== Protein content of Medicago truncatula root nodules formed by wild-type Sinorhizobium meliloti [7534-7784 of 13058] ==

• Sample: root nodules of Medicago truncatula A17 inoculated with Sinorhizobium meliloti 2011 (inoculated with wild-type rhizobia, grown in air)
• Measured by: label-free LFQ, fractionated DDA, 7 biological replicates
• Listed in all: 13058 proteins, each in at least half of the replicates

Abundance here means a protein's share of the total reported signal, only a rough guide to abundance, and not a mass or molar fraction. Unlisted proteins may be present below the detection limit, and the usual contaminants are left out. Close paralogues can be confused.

G7KWT1 (Uncharacterized protein) from Medicago truncatula: 14 ppm; 11408587 (Patatin) [G7K805] from Medicago truncatula: 14 ppm; ID:35967906 (Transcription regulator AraC family) from Sinorhizobium meliloti: 14 ppm, seen in 6 of 7; B7FGU6 (Histidine phosphotransfer protein) from Medicago truncatula: 14 ppm; 25485127 (Serine/Threonine kinase) [A0A072VPP0] from Medicago truncatula: 14 ppm; ID:35966083 (Hypothetical protein) from Sinorhizobium meliloti: 14 ppm, seen in 5 of 7; 11416326 (DUF1336 family protein) [G7L343] from Medicago truncatula: 14 ppm; ID:35965365 (putative transmembrane protein) from Sinorhizobium meliloti: 14 ppm; MTR_8g099240 (Cysteine alpha-hairpin motif superfamily) [A0A072TWC9] from Medicago truncatula: 14 ppm; ID:35917003 (Putative antitoxine) from Sinorhizobium meliloti: 14 ppm; MTR_1g031840 (RPAP1/MINIYO-like TPR repeats domain-containing protein) [A0A072VEX4] from Medicago truncatula: 14 ppm; MTR_4g075050 (Peter Pan-like protein) [G7JPH9] from Medicago truncatula: 14 ppm; 11443804 (Autophagy-related protein) [G7IBT1] from Medicago truncatula: 14 ppm, seen in 6 of 7; tam (putative trans-aconitate methyltransferase) from Sinorhizobium meliloti: 14 ppm; 11415122 (CCAAT-binding factor) [G7JKD8] from Medicago truncatula: 14 ppm; 11445848 (Purine permease) [G7IK92] from Medicago truncatula: 14 ppm, seen in 6 of 7.
A0A072URV4 (DEAD-box ATP-dependent RNA helicase-like protein) from Medicago truncatula: 14 ppm; G7JT63 (Inter-alpha-trypsin inhibitor heavy chain-like protein) from Medicago truncatula: 14 ppm; G7INR8 (Putative T-complex 11 protein) from Medicago truncatula: 14 ppm; 11408847 (HSP90 co-chaperone) [G7KQ71] from Medicago truncatula: 14 ppm; MTR_6g006240 (Nodule Cysteine-Rich (NCR) secreted peptide) [A7KHC4] from Medicago truncatula: 14 ppm; 11413629 (Nucleolar RNA-associated protein, putative) [G7KDK7] from Medicago truncatula: 14 ppm; 25498021 (Monodehydroascorbate reductase) [A0A072TXL0] from Medicago truncatula: 14 ppm; 25487042 (Glutathione S-transferase, amino-terminal domain protein) [I3T074] from Medicago truncatula: 14 ppm; ID:35936423 (Putative glycosyl transferase) from Sinorhizobium meliloti: 14 ppm; 11406652 (Calmodulin-binding heat-shock protein) [G7J9D4] from Medicago truncatula: 14 ppm; 25496773 (Glutathione S-transferase) [A0A072UBJ5] from Medicago truncatula: 14 ppm; ID:35973415 (hypothetical protein) from Sinorhizobium meliloti: 14 ppm; ID:35967901 (Oxidoreductase) from Sinorhizobium meliloti: 14 ppm; A0A072UB69 (Mediator of RNA polymerase II transcription subunit 7) from Medicago truncatula: 14 ppm; 11424426 (ATP-dependent RNA helicase) [G7I8I8] from Medicago truncatula: 14 ppm; G7JHR9 (DWNN domain, A CCHC-type zinc finger protein) from Medicago truncatula: 14 ppm.
MTR_8g089340 (Cationic amino acid transporter) [G7L9L8] from Medicago truncatula: 14 ppm; 11409259 (Putative hexosyltransferase) [G7J0P1] from Medicago truncatula: 14 ppm; ID:35967913 (Putative mechanosensitive ion channel family protein) from Sinorhizobium meliloti: 14 ppm; codA (CodA cytosine deaminase) from Sinorhizobium meliloti: 14 ppm, seen in 6 of 7; G7L3B0 (Phosphatidylinositolglycan class N protein) from Medicago truncatula: 14 ppm; 25483590 (RNA recognition motif) [A0A072VIZ2] from Medicago truncatula: 14 ppm; ID:35968096 (putative secretion protein) from Sinorhizobium meliloti: 14 ppm; ID:35922119 (hypothetical protein) from Sinorhizobium meliloti: 14 ppm; A0A072USD5 (tRNA-specific adenosine deaminase) from Medicago truncatula: 14 ppm; 25488579 (NBS-LRR type disease resistance protein) [A0A072V487] from Medicago truncatula: 14 ppm; 11406935 (ABC transporter) [G7IYB6] from Medicago truncatula: 14 ppm; 25493217 (Alpha/beta hydrolase family protein) [I3S4R2] from Medicago truncatula: 14 ppm; 11433870 (Chaperone DnaJ-domain protein) [G7IPP0] from Medicago truncatula: 14 ppm; 11422499 (NBS-LRR type disease resistance protein) [G7JUG8] from Medicago truncatula: 14 ppm; 25489549 (Nucleobase-ascorbate transporter-like protein) [A0A072VA43] from Medicago truncatula: 14 ppm; G7K2A0 (Kinase-associated protein phosphatase) from Medicago truncatula: 14 ppm.
11422513 (Multiple division site protein, putative) [G7J6F8] from Medicago truncatula: 14 ppm; 25489577 (Formin-like protein) [A0A072UZ63] from Medicago truncatula: 14 ppm; 11428720 (Cytochrome P450 family protein) [G7L1C7] from Medicago truncatula: 14 ppm; 25495545 (Glycoside hydrolase family 81 protein) [A0A072U6F9] from Medicago truncatula: 14 ppm; G7L2M8 (GrpE protein homolog) from Medicago truncatula: 14 ppm; G7L3R3 (Myb-like transcription factor family protein) from Medicago truncatula: 14 ppm; G7KPP1 (Uncharacterized protein) from Medicago truncatula: 14 ppm; G7LCY9 (Heterogeneous nuclear ribonucleoprotein) from Medicago truncatula: 14 ppm; 25489640 (Putative von Willebrand factor, type A, BRISC and BRCA1-A complex member 1) [A0A072V0F2] from Medicago truncatula: 14 ppm; 25502131 (Potassium transporter) [A0A072U5N7] from Medicago truncatula: 14 ppm; 11429059 (50S ribosomal protein L13) [G7J8V5] from Medicago truncatula: 14 ppm; 11437128 (Glutathione S-transferase-related protein) [G7J598] from Medicago truncatula: 14 ppm; G7JV47 (Uncharacterized protein) from Medicago truncatula: 14 ppm; 11415198 (Histone acetyltransferase) [G7IVB8] from Medicago truncatula: 14 ppm; 11432626 (Eukaryotic aspartyl protease family protein) [G7JW26] from Medicago truncatula: 14 ppm; MTR_1g050510 (Putative small acidic protein) [G7I7C6] from Medicago truncatula: 14 ppm.
11412573 (Aberrant root formation protein) [G7JLV4] from Medicago truncatula: 14 ppm; MTR_4g074480 (Anamorsin homolog) [G7JNG4] from Medicago truncatula: 14 ppm; G7KD66 (Ubiquitin carboxyl-terminal hydrolase) from Medicago truncatula: 14 ppm; ID:35966484 (Hypothetical protein) from Sinorhizobium meliloti: 14 ppm; G7JA56 (RNA-binding KH domain protein) from Medicago truncatula: 14 ppm; hemK1 (Putative methyltransferase) from Sinorhizobium meliloti: 14 ppm; MTR_1g099390 (WD repeat protein, putative) [G7IDW0] from Medicago truncatula: 14 ppm; 11419005 (Sucrose synthase) [G7J800] from Medicago truncatula: 14 ppm; G7ISG9 (Serine/Threonine-kinase PBS1-like protein) from Medicago truncatula: 14 ppm; 11410782 (2OG-Fe(II) oxygenase family oxidoreductase) [G7IH05] from Medicago truncatula: 14 ppm; MTR_2g083390 (UDP-glucosyltransferase family protein) [G7IJP9] from Medicago truncatula: 14 ppm; MTR_2g054880 (Arginine N-methyltransferase, putative) [A0A072V8M2] from Medicago truncatula: 14 ppm; 25486461 (PHD finger alfin-like protein) [A0A072V846] from Medicago truncatula: 14 ppm; 25502253 (Serine/Threonine kinase family protein) [A0A072TV36] from Medicago truncatula: 14 ppm; G7LH15 (Putative transcription factor C3H family) from Medicago truncatula: 14 ppm; glsA (putative glutaminase A) from Sinorhizobium meliloti: 14 ppm.
11442205 (Embryo defective 1381 protein) [G7J7B5] from Medicago truncatula: 14 ppm; G7IB17 (DEAD-box helicase family protein) from Medicago truncatula: 14 ppm; 11415615 (Putative Rab-GTPase-TBC domain-containing protein) [G7IJN4] from Medicago truncatula: 14 ppm; ID:35967947 (Hypothetical protein signal peptide) from Sinorhizobium meliloti: 14 ppm; G7I3J4 (AGC kinase) from Medicago truncatula: 14 ppm; cycL (Cytochrome C-type biogenesis transmembrane protein) from Sinorhizobium meliloti: 14 ppm; 25500875 (KTI12-like, chromatin associated protein) [A0A072TZC3] from Medicago truncatula: 14 ppm; ID:35920586 (alpha/beta hydrolase fold protein) from Sinorhizobium meliloti: 14 ppm; 11439257 (Putative rRNA methyltransferase) [G7JTV9] from Medicago truncatula: 14 ppm; ID:35965512 (putative oxidoreductase) from Sinorhizobium meliloti: 14 ppm; 11426496 (Putative glycerophosphodiester phosphodiesterase, protein kinase RLK-Pelle-LRK10L-2 family) [G7L9S6] from Medicago truncatula: 14 ppm; ID:35967596 (Putative monooxygenase) from Sinorhizobium meliloti: 14 ppm; 25494687 (2OG-Fe(II) oxygenase family oxidoreductase) [A0A072UPY7] from Medicago truncatula: 14 ppm; ID:35969216 (Putative glycerol-3-phosphate and glycerol ABC transporter,ATP-binding component) from Sinorhizobium meliloti: 14 ppm; G7KV60 (Wall associated kinase-like protein) from Medicago truncatula: 14 ppm; modA (Putative molybdate-binding periplasmic ABC transporter) from Sinorhizobium meliloti: 14 ppm.
11429467 (NADH dehydrogenase 1 alpha subcomplex, assembly factor 1) [G7L8D3] from Medicago truncatula: 14 ppm; ID:35973409 (Putative L-sorbosone dehydrogenase,NADP dependent protein) from Sinorhizobium meliloti: 14 ppm; 11405663 (Beta-galactosidase) [G7KGA8] from Medicago truncatula: 14 ppm; kamA (Lysine 2,3-aminomutase) from Sinorhizobium meliloti: 14 ppm; MTR_6g087070 (Casein kinase I-like protein) [G7KPU7] from Medicago truncatula: 14 ppm; 25486263 (AKIN beta2) [Q7XYX7] from Medicago truncatula: 14 ppm; 25491174 (CGI-like protein) [A0A072UHD3] from Medicago truncatula: 14 ppm; 11407145 (Peroxidase) [G7IM82] from Medicago truncatula: 14 ppm, seen in 6 of 7; araB (Arabinose ABC transporter,ATP-binding protein) from Sinorhizobium meliloti: 14 ppm; 25496525 (NAD(P)-binding rossmann-fold protein) [A0A072UAF6] from Medicago truncatula: 14 ppm; 11445083 (NAP1) [E3UV65] from Medicago truncatula: 14 ppm; 11421488 (Harpin-induced 1) [A2Q440] from Medicago truncatula: 14 ppm; ID:35935501 (3-oxoacyl-[acyl-carrier-protein] reductase) from Sinorhizobium meliloti: 14 ppm; G7K8M8 (Putative syntaxin-5, Sly1p-binding domain-containing protein) from Medicago truncatula: 14 ppm; A0A072V3C4 (CW7 protein, putative) from Medicago truncatula: 14 ppm; 11442178 (Galactokinase) [G7LJJ0] from Medicago truncatula: 14 ppm.
11442198 (GPN-loop GTPase 3) [G7J6P4] from Medicago truncatula: 14 ppm; 11412880 (PPR containing plant-like protein) [G7L7H1] from Medicago truncatula: 14 ppm; A0A072US56 (WD repeat protein DWA1) from Medicago truncatula: 14 ppm; 11417327 (Kinesin-like protein) [G7JLI3] from Medicago truncatula: 14 ppm; MTR_1g007120 (Putative thioredoxin-like protein) [G7I259] from Medicago truncatula: 14 ppm; MTR_5g026530 (Putative transcription factor C2H2 family) [G7K6Q9] from Medicago truncatula: 14 ppm, seen in 5 of 7; 25485470 (Elongator complex-like protein) [A0A072W1L5] from Medicago truncatula: 14 ppm; 25490208 (60S ribosome subunit biogenesis protein NIP7 homolog) [I3ST48] from Medicago truncatula: 14 ppm; 11426620 (ATP-dependent Clp protease proteolytic subunit) [G7KSU5] from Medicago truncatula: 14 ppm, seen in 6 of 7; MTR_4g115450 (N-alpha-acetyltransferase 35, NatC auxiliary subunit) [A0A072V1Y2] from Medicago truncatula: 14 ppm; G7JT86 (Membrane fusion protein Use1) from Medicago truncatula: 14 ppm; 25499497 (Putative exodeoxyribonuclease I) [A0A072UEM8] from Medicago truncatula: 14 ppm; 25483892 (Putative Brix domain-containing protein) [I3SPQ7] from Medicago truncatula: 14 ppm; 11416011 (Cytochrome c1, heme protein) [G7KN99] from Medicago truncatula: 14 ppm; 11419868 (DNA mismatch repair protein) [G7I6Q0] from Medicago truncatula: 14 ppm; 25499588 (Heat shock factor-binding protein) [A0A072UF33] from Medicago truncatula: 14 ppm.
25492506 (RING-type E3 ubiquitin transferase) [A0A072UM21] from Medicago truncatula: 14 ppm; 25488210 (Putative EGF-like calcium-binding domain, PA domain-containing protein) [A0A072VGT5] from Medicago truncatula: 14 ppm; A0A072TWS4 (Actin-related protein 2) from Medicago truncatula: 14 ppm; A0A072V609 (Chromodomain helicase DNA-binding protein, putative) from Medicago truncatula: 14 ppm, seen in 5 of 7; 11423715 (Calmodulin-like protein 3) [Q8LKW6] from Medicago truncatula: 14 ppm; 11416225 (MKI67 interacting nucleolar phosphoprotein) [G7IAS2] from Medicago truncatula: 14 ppm; G7J2Q7 (Putative NAD(P)H oxidase (H(2)O(2)-forming)) from Medicago truncatula: 14 ppm; 11424361 (Methyltransferase) [G7K281] from Medicago truncatula: 14 ppm; A0A072U527 (NADH dehydrogenase) from Medicago truncatula: 14 ppm; MTR_1g112130 (Beta-tubulin folding cofactor D) [A0A072VQN2] from Medicago truncatula: 14 ppm; A0A072TJX6 (Glycosyltransferase family 90 protein) from Medicago truncatula: 14 ppm; MTR_0451s0010 (Cytochrome P450 family 71 protein) [A0A072TQT7] from Medicago truncatula: 14 ppm; 25485243 (Thiamine thiazole synthase, chloroplastic) [A0A072W0W5] from Medicago truncatula: 14 ppm; 25485375 (Alpha-L-fucosidase-like protein) [A0A072W198] from Medicago truncatula: 14 ppm; MTR_1g073320 (Putative Gnk2-like domain-containing protein) [G7I3U3] from Medicago truncatula: 14 ppm; 25479840 (2OG-Fe(II) oxygenase family oxidoreductase) [A0A072TJY6] from Medicago truncatula: 14 ppm.
MTR_1g040195 (Benzyl alcohol O-benzoyltransferase) [A0A072VS80] from Medicago truncatula: 14 ppm; 11435988 (RING-type E3 ubiquitin transferase) [G7L516] from Medicago truncatula: 14 ppm; chpT (Putative histidine phosphotransferase) from Sinorhizobium meliloti: 14 ppm; 25487130 (Cytochrome P450 family 72 protein) [A0A072VAP5] from Medicago truncatula: 14 ppm; G7J0H6 (Transcription factor) from Medicago truncatula: 14 ppm, seen in 6 of 7; 25488882 (Putative UDP-N-acetylglucosamine--dolichyl-phosphate N-acetylglucosaminephosphotransferase) [A0A072UV74] from Medicago truncatula: 14 ppm; 25498922 (DUF1279 family protein) [A0A072U1Z4] from Medicago truncatula: 14 ppm; ID:35916149 (D-aminopeptidase) from Sinorhizobium meliloti: 14 ppm; G7JK96 (Putative EF-hand domain pair protein) from Medicago truncatula: 14 ppm; G7JQF7 (Acyl-CoA dehydrogenase) from Medicago truncatula: 14 ppm; 11426482 (DUF1262 family protein) [G7K473] from Medicago truncatula: 14 ppm; 11408840 (Cleavage stimulation factor) [G7KP74] from Medicago truncatula: 14 ppm; ilvD1 (Putative dihydroxy-acid dehydratase) from Sinorhizobium meliloti: 14 ppm; 11422519 (Clathrin-binding protein) [G7J7R7] from Medicago truncatula: 14 ppm; 11434158 (Peptide transporter) [G7I4R9] from Medicago truncatula: 14 ppm; 25494479 (UPF0631 plant-like protein) [A0A072UCK1] from Medicago truncatula: 14 ppm.
25500891 (LRR receptor-like kinase) [A0A072TZD1] from Medicago truncatula: 14 ppm; ID:35968496 (Putative uracil and uridine ABC transporter,ATP-binding component) from Sinorhizobium meliloti: 14 ppm; A0A072UR90 (RNA polymerase II C-terminal domain phosphatase-like) from Medicago truncatula: 14 ppm; A0A072UVN0 (Dentin sialophosphoprotein-like protein, putative) from Medicago truncatula: 14 ppm; 25495855 (Calcium-dependent lipid-binding (CaLB domain) family protein) [A0A072UIE1] from Medicago truncatula: 14 ppm; 25488489 (M48 family peptidase) [A0A072UUV2] from Medicago truncatula: 14 ppm, seen in 4 of 7; Q1SKW8 (MACPF domain protein) from Medicago truncatula: 14 ppm; G7JAU7 (Xyloglucan endotransglucosylase/hydrolase) from Medicago truncatula: 14 ppm; purK (putative phosphoribosylaminoimidazole carboxylase ATPase subunit) from Sinorhizobium meliloti: 14 ppm; 11445003 (50S ribosomal L18-like protein) [G7IE75] from Medicago truncatula: 14 ppm, seen in 4 of 7; ID:35965302 (Hypothetical protein) from Sinorhizobium meliloti: 14 ppm; 11410489 (ATP-dependent 6-phosphofructokinase) [G7I304] from Medicago truncatula: 14 ppm; 11411361 (Putative sugar phosphate transporter domain-containing protein) [G7JAM9] from Medicago truncatula: 14 ppm; ID:35968390 (putative transmembrane protein) from Sinorhizobium meliloti: 14 ppm; 11428999 (Homotetrameric cytidine deaminase) [G7LJJ4] from Medicago truncatula: 14 ppm; A0A072UH35 (Uncharacterized protein) from Medicago truncatula: 14 ppm.
MTR_4g131850 (Patatin) [G7JI15] from Medicago truncatula: 14 ppm; rkpR (Polysaccharide export inner-membrane protein) from Sinorhizobium meliloti: 14 ppm; G7JYB8 (Putative metallo-beta-lactamase) from Medicago truncatula: 14 ppm; A0A072TVV8 (Cationic amino acid transporter) from Medicago truncatula: 14 ppm, seen in 5 of 7; G7IUM1 (ATP-dependent zinc metalloprotease FTSH protein) from Medicago truncatula: 14 ppm; 25495411 (Feronia receptor-like kinase) [A0A072U6W4] from Medicago truncatula: 14 ppm; MTR_1g112820 (Translation initiation factor IF-3) [A0A072VRK3] from Medicago truncatula: 14 ppm; 11432511 (Polyketide cyclase/dehydrase and lipid transporter) [G7J3I2] from Medicago truncatula: 14 ppm; ID:35968493 (Putative N-carbamyl-L-amino acid amidohydrolase) from Sinorhizobium meliloti: 14 ppm; ID:35920566 (Isochorismatase family protein) from Sinorhizobium meliloti: 14 ppm; ID:35916567 (Transcriptional regulator,GntR family) from Sinorhizobium meliloti: 14 ppm; G7JIP1 (Protein DETOXIFICATION) from Medicago truncatula: 14 ppm, seen in 6 of 7; 11446162 (DUF642 family protein) [G7JUL4] from Medicago truncatula: 14 ppm; 11410313 (Eukaryotic aspartyl protease family protein) [G7J8R7] from Medicago truncatula: 14 ppm; ung (putative uracil-DNA glycosylase) from Sinorhizobium meliloti: 14 ppm; 11414542 (Anthocyanin 5-aromatic acyltransferase) [G7JMZ5] from Medicago truncatula: 14 ppm.
ID:35937606 (hypothetical protein) from Sinorhizobium meliloti: 14 ppm; 25486300 (Cleavage and polyadenylation specificity factor CPSF30) [A0A072V6R5] from Medicago truncatula: 14 ppm; 25483861 (50S ribosomal protein L11P) [A0A072VKA9] from Medicago truncatula: 14 ppm; 25479658 (ATP synthase F1 complex assembly factor 2, putative) [A0A072TKN2] from Medicago truncatula: 14 ppm; MTR_1g008980 (ABC1 family protein) [G7I544] from Medicago truncatula: 14 ppm; ID:35937400 (hypothetical protein) from Sinorhizobium meliloti: 14 ppm; 11428715 (Putative molybdopterin-synthase adenylyltransferase) [G7KG24] from Medicago truncatula: 14 ppm; 25490867 (Non-specific phospholipase C4) [A0A072UWP8] from Medicago truncatula: 14 ppm; 11429351 (Phenylalanine ammonia-lyase) [G7K0Q0] from Medicago truncatula: 14 ppm; ID:35968616 (hypothetical protein) from Sinorhizobium meliloti: 14 ppm; A0A072V9C2 (Myb/SANT-like DNA-binding domain protein) from Medicago truncatula: 14 ppm; CHIT5A (Class V chitinase CHIT5a) [A0A072VEP0] from Medicago truncatula: 14 ppm; trmB (Putative tRNA (guanine-N(7)-)-methyltransferase) from Sinorhizobium meliloti: 14 ppm; A0A072VQH6 (Type 2A phosphatase activator TIP41, putative) from Medicago truncatula: 14 ppm; 11443665 (NAD/NADH kinase family protein) [G7JRM7] from Medicago truncatula: 14 ppm; 25500882 (Acyl-CoA thioesterase) [A0A072TNA8] from Medicago truncatula: 14 ppm.
11439947 (Putative transcription regulator SAP family) [G7LAF9] from Medicago truncatula: 14 ppm; ID:35938180 (Putative transcriptional regulator,GntR family protein) from Sinorhizobium meliloti: 14 ppm; G7J544 (Putative Ulp1 peptidase) from Medicago truncatula: 14 ppm; ID:35965460 (Putative taurine,valine,isoleucine and leucine ABC transporter,permease component) from Sinorhizobium meliloti: 14 ppm; sorT (Sulfite oxidase) from Sinorhizobium meliloti: 14 ppm; 11406993 (Putative Longin-like domain-containing protein) [G7IVD5] from Medicago truncatula: 14 ppm; 25486345 (50S ribosomal protein L7/L12) [A0A072V6X0] from Medicago truncatula: 14 ppm; A0A072UMF6 (MAP kinase kinase kinase) from Medicago truncatula: 14 ppm; MTR_5g087910 (Adenylate kinase isoenzyme 6 homolog) [G7K2Z5] from Medicago truncatula: 14 ppm; 11416366 (Putative triacylglycerol lipase) [G7I3I7] from Medicago truncatula: 14 ppm; G7JJY6 (Beta-1,4-xylosyltransferase IRX10L-like protein, putative) from Medicago truncatula: 14 ppm; 25491179 (Ubiquitin-specific protease family C19 protein) [A0A072UHD8] from Medicago truncatula: 14 ppm; 25489477 (Methyltransferase) [A0A072V0R1] from Medicago truncatula: 14 ppm; G7ZYQ8 (BTB/POZ domain protein POB1) from Medicago truncatula: 14 ppm; 11442039 (Peptide deformylase) [Q2HVV7] from Medicago truncatula: 14 ppm, seen in 6 of 7; 11414701 (Putative aminoacyltransferase, E1 ubiquitin-activating enzyme) [G7JMU6] from Medicago truncatula: 14 ppm.
ID:35969273 (Oxidoreductase) from Sinorhizobium meliloti: 13 ppm; 11436239 (MAP kinase kinase kinase) [G7LE28] from Medicago truncatula: 13 ppm; 11435322 (LRR receptor-like kinase) [G7K0W0] from Medicago truncatula: 13 ppm; 11420564 (Receptor-like serine/threonine-protein kinase) [G7L2A2] from Medicago truncatula: 13 ppm, seen in 6 of 7; xseB (Putative exodeoxyribonuclease 7 small subunit) from Sinorhizobium meliloti: 13 ppm, seen in 5 of 7; G7J4V1 (FKBP12-interacting protein of 37 kDa-like protein, putative) from Medicago truncatula: 13 ppm; 11414869 (Protein arginine methyltransferase NDUFAF7) [A0A072V5H7] from Medicago truncatula: 13 ppm; G7IF09 (Uncharacterized protein) from Medicago truncatula: 13 ppm; G7LJ03 (Aminopeptidase) from Medicago truncatula: 13 ppm; dnaG (putative DNA primase) from Sinorhizobium meliloti: 13 ppm; 11421956 (CAP, cysteine-rich secretory protein, antigen 5) [G7JD30] from Medicago truncatula: 13 ppm; MTR_4g065610 (Cytochrome C-type biogenesis protein CcmE) [G7JDN7] from Medicago truncatula: 13 ppm; 11417690 (Putative transcription factor WD40-like family) [G7IIU2] from Medicago truncatula: 13 ppm; Q2MGS0 (GPI mannosyltransferase 2) from Medicago truncatula: 13 ppm; G7IRI2 (E3 ubiquitin-protein ligase RHF2A-like protein) from Medicago truncatula: 13 ppm; A0A072VFR4 (Putative dihydrofolate synthase) from Medicago truncatula: 13 ppm.
MTR_5g045910 (LRR receptor-like kinase family protein) [G7JZ57] from Medicago truncatula: 13 ppm; prbB (PrbB ABC transporter permease,mediates the uptake of proline betaine at both high and low osmolarities) from Sinorhizobium meliloti: 13 ppm; 11421362 (F-actin-capping protein subunit alpha) [G7KXI8] from Medicago truncatula: 13 ppm; 11407149 (Uncharacterized protein) [G7IXV5] from Medicago truncatula: 13 ppm; G7JWB6 (Bromodomain associated domain-containing protein) from Medicago truncatula: 13 ppm; ID:35966429 (Putative acetyl-CoA C-acetyltransferase) from Sinorhizobium meliloti: 13 ppm; A0A072USM8 (Glycyl-tRNA synthetase/glycine-tRNA ligase) from Medicago truncatula: 13 ppm; A0A072TJV7 (Serine/threonine phosphatase family, 2C domain protein) from Medicago truncatula: 13 ppm, seen in 5 of 7; 11432252 (Casein kinase I-like protein) [G7I261] from Medicago truncatula: 13 ppm; 25492654 (ATPase family AAA domain protein) [A0A072ULR2] from Medicago truncatula: 13 ppm; ID:35916958 (hypothetical protein) from Sinorhizobium meliloti: 13 ppm, seen in 4 of 7.